clpC1, ATP-dependent Clp protease ATP-binding subunit ClpC1 in Mycobacterium tuberculosis

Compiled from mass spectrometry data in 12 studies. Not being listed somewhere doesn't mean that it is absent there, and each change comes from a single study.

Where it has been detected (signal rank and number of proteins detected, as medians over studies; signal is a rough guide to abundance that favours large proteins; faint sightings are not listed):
- cultured cells; rank 100 of 2000 (11 studies, middle half 31 to 180)

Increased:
- Mycobacterium tuberculosis H37Rv cultures in Sauton's medium | zinc-limited vs zinc-replete medium | 3.3× (n=3)

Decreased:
- culture filtrate of Mycobacterium tuberculosis clinical isolate S169 cultures | acid stress pH 4.5 vs pH 6.5 | 10× (n=3)